Homo sapiens PLEKHB1 – Pleckstrin homology domain-containing family B member 1

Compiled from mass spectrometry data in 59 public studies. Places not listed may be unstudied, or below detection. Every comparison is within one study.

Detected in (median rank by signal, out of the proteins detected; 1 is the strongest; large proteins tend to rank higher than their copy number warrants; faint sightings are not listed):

brainstem [rank 420 of 4000 (1 study)]
substantia nigra [rank 590 of 4800 (3 studies, 540 to 1400)]
white matter [rank 400 of 2000 (6 studies, 240 to 780)]
brain [rank 740 of 4700 (3 studies, 400 to 1600)]
entorhinal cortex [rank 890 of 4800 (1 study)]
CA1 region of hippocampus [rank 1100 of 5300 (1 study)]
brain parenchyma [rank 380 of 570 (1 study)]
hippocampus [rank 1100 of 4100 (4 studies, 590 to 1700)]
cerebrospinal fluid [rank 660 of 1400 (2 studies, 620 to 700)]
cerebral cortex [rank 1500 of 5500 (4 studies, 1100 to 2600)]
occipital cortex [rank 1400 of 3800 (1 study)]
frontal cortex [rank 1500 of 4100 (3 studies, 1400 to 1700)]
trigeminal ganglion [rank 1100 of 2300 (1 study)]
perirhinal cortex [rank 1800 of 4900 (1 study)]
parietal cortex [rank 1600 of 3700 (1 study)]
glioblastoma [rank 1800 of 4300 (2 studies, 400 to 3200)]
temporal cortex [rank 1900 of 4800 (2 studies, 1900 to 2000)]
sensorimotor cortex [rank 1700 of 3200 (1 study)]
motor cortex [rank 1600 of 3000 (1 study)]
premotor cortex [rank 1800 of 3700 (1 study)]
melanoma cells [rank 2600 of 7400 (1 study)]
prefrontal cortex [rank 2900 of 8500 (1 study)]
cerebellum [rank 2000 of 3800 (1 study)]
temporal lobe [rank 2100 of 3800 (1 study)]
middle temporal gyrus [rank 2100 of 3200 (1 study)]
dentate gyrus [rank 3400 of 4900 (1 study)]
iPSC-derived retinal pigment epithelium [rank 4400 of 7600 (1 study)]
SW620 cells [rank 4300 of 6800 (2 studies, 3800 to 4900)]
sperm [rank 4400 of 6800 (2 studies, 3300 to 5600)]
LNCaP cells [rank 5200 of 8800 (1 study)]
jejunal enteroids [rank 4600 of 6700 (1 study)]
retinal pigment epithelium [rank 4900 of 7100 (1 study)]
lung [rank 5800 of 8800 (1 study)]

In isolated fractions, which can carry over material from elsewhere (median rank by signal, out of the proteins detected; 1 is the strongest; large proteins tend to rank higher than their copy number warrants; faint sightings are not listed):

brain white matter, myelin [rank 210 of 4600 (1 study)]
hippocampus, extracellular matrix [rank 73 of 500 (1 study)]
cerebral cortex, sarkosyl-insoluble fraction [rank 140 of 1800 (1 study)]
frontal cortex, sarkosyl-insoluble fraction [rank 190 of 2100 (1 study)]
cingulate gyrus, sarkosyl-insoluble fraction [rank 150 of 1100 (1 study)]
spinal cord, synaptoneurosomes [rank 410 of 5500 (1 study)]
white matter, extracellular vesicles [rank 820 of 3500 (1 study)]
angular gyrus, sarkosyl-insoluble fraction [rank 1300 of 7500 (1 study)]

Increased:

500 nM brequinar (7 days) vs DMSO [human PaTu-8902 pancreatic cancer cells]: 2.4× (n=3)
5 uM brequinar (7 days) vs DMSO [human PaTu-8902 pancreatic cancer cells]: 2.3× (n=3)
ZNF217 knockout vs wild type [human RC-K8 lymphoma cell clones]: 1.5× (n=4)
day 18 vs day 0 of neuronal induction, 2D culture [human ReNcell neural stem cells differentiated into neurons]: 1.6× (n=2)

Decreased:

LPS (24 h) vs untreated [differentiated polarized monolayers of human ARPE-19 cells]: 1.5× (n=3)
ancestral SARS-CoV-2 (3 days) vs UV-inactivated ancestral virus [human Calu-3 lung adenocarcinoma cells]: 1.3× (n=3)
alpha variant SARS-CoV-2 (3 days) vs not infected [human Calu-3 lung adenocarcinoma cells]: 1.5× (n=3)
0.1% blood spike-in vs no blood [cerebrospinal fluid from human donors]: 1.8× (n=4)
compound T (48 h) vs DMSO [human LNCaP cells]: 1.7× (n=3)
12 h after enzymatic dissociation vs undissociated monolayer [human induced pluripotent stem cell-derived retinal pigment epithelium monolayers]: 1.4× (n=3)
48 h after enzymatic dissociation vs undissociated monolayer [human induced pluripotent stem cell-derived retinal pigment epithelium monolayers]: 1.8× (n=3)
MS chronic inactive lesion vs control white matter [laser-microdissected formalin-fixed post-mortem human brain tissue]: 8.8× (n=3)
MS chronic inactive lesion vs MS periplaque white matter [laser-microdissected formalin-fixed post-mortem human brain tissue]: 8.5× (n=3)

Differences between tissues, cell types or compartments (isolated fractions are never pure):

isolated cerebral vessels vs bulk cortical tissue [cortical brain tissue of healthy adult humans]: 12× lower (n=4)
purified myelin vs white matter homogenate [Homo sapiens white matter]: 3× higher (n=2)
white matter vs cortex in control brain [laser-microdissected formalin-fixed post-mortem human brain tissue]: 14× higher (n=3)

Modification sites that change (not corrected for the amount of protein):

S128 and/or T129 phosphorylation (Q9UF11): 2 µM rosiglitazone vs solvent control [differentiated human SGBS adipocytes at day 12]: quantified only in solvent (n=4)
S128 and/or T129 phosphorylation (Q9UF11): differentiated adipocytes (solvent) vs preadipocytes [differentiated human SGBS adipocytes at day 12 vs human SGBS preadipocytes]: 3.3× higher (n=4)